Title: Neutral lipids and sphingolipids in the canine cancer cell line SB (positive-ion lipidomics)

Cultured SB cells, one line from a panel of canine tumour cell lines tested for sensitivity to ferroptosis, were grown untreated in serum-containing medium, detached, washed and extracted with methyl-tert-butyl ether. Positive-ion reversed-phase LC-MS covers cholesteryl esters, ceramides, glycosylceramides, sphingomyelins, diacylglycerols, triacylglycerols, sterols and coenzyme Q10. Ferroptosis is an iron-dependent cell death driven by peroxidation of polyunsaturated lipids, so the fatty acyl make-up of a line is thought to bear on its sensitivity.

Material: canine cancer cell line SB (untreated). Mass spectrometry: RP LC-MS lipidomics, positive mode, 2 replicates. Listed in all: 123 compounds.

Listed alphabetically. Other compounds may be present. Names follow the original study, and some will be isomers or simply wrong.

CE 16:0
CE 16:1
CE 17:1
CE 18:1
CE 18:2
CE 18:3
CE 20:1
CE 20:2
CE 20:3
CE 20:4
CE 20:5
CE 22:2
CE 22:3
CE 22:4
CE 22:5
CE 22:6
CE 24:4
Cer 18:0;O2/16:0
Cer 18:0;O2/24:0
Cer 18:0;O2/24:1
Cer 18:1;O/24:0
Cer 18:1;O/24:1
Cer 18:1;O2/14:0
Cer 18:1;O2/16:0
Cer 18:1;O2/18:0
Cer 18:1;O2/20:0
Cer 18:1;O2/22:0
Cer 18:1;O2/22:1
Cer 18:1;O2/24:0
Cer 18:1;O2/24:1
Cer 18:1;O2/26:1
Cer 18:2;O2/16:0
Cer 18:2;O2/22:0
Cer 18:2;O2/24:0
Coenzyme Q10
DG 14:0_16:0
DG 14:0_16:1
DG 16:0_16:0
DG 16:0_16:1
DG 16:0_17:1
DG 16:0_18:0
DG 16:0_18:1
DG 16:0_20:3
DG 16:0_20:4
DG 16:0_22:1
DG 16:0_24:1
DG 16:1_16:1
DG 16:1_18:1
DG 17:2_18:0
DG 18:0_18:0
DG 18:0_18:1
DG 18:0_20:2
DG 18:0_20:4
DG 18:0_22:4
DG 18:0_22:5
DG 18:1_18:1
DG 18:1_18:2
DG 18:1_19:1
DG 18:1_20:2
DG 18:1_20:4
DG 18:1_22:1
DG 18:1_22:2
DG 18:1_22:3 (tentative)
DG 18:1_22:4
DG 18:1_22:5
DG 18:1_22:6
DG 18:1_24:0
DG 18:1_24:1
Hex2Cer 18:1;O2/16:0
Hex2Cer 18:1;O2/22:0
Hex2Cer 18:1;O2/24:0
Hex2Cer 18:1;O2/24:1
Hex3Cer 18:1;O2/24:0
Hex3Cer 18:1;O2/24:1
HexCer 18:0;O2/16:0;O
HexCer 18:1;O2/16:0
HexCer 18:1;O2/22:0
HexCer 18:1;O2/24:0
HexCer 18:1;O2/24:0;O
HexCer 18:1;O2/26:0
HexCer 18:1;O2/26:1
SM 32:0;O2
SM 32:1;O2
SM 32:2;O2
SM 33:1;O2
SM 34:0;O2
SM 34:1;O2
SM 34:2;O2
SM 35:1;O2
SM 36:0;O2
SM 36:1;O2
SM 36:2;O2
SM 38:0;O2
SM 38:1;O2
SM 38:2;O2
SM 40:0;O2
SM 40:1;O2
SM 41:1;O2
SM 42:1;O2
SM 42:2;O2
SM 42:3;O2
SM 44:1;O2
SM 44:2;O2
ST 27:1;O
ST 27:2;O
TG 12:0_12:0_16:0
TG 12:0_14:0_16:0
TG 13:0_14:0_16:0
TG 14:0_14:0_16:0
TG 14:0_15:0_16:0
TG 14:0_15:0_18:1
TG 14:0_15:0_18:4
TG 14:0_16:0_16:0
TG 14:0_16:0_16:1
TG 14:0_16:0_18:1
TG 14:0_16:1_17:1
TG 15:0_16:0_16:0
TG 15:0_16:0_18:1
TG 16:0_16:0_16:0
TG 16:0_16:0_18:0
TG 16:0_16:0_18:1
TG 16:0_17:0_18:0
TG 16:0_18:0_20:0

Cholesteryl esters carrying polyunsaturated acyl chains such as 20:4, 20:5, 22:5 and 22:6 are detected alongside saturated and monounsaturated forms. The sphingolipids extend beyond ceramide and sphingomyelin to di- and trihexosylceramides, the glycosphingolipid series built on glucosylceramide.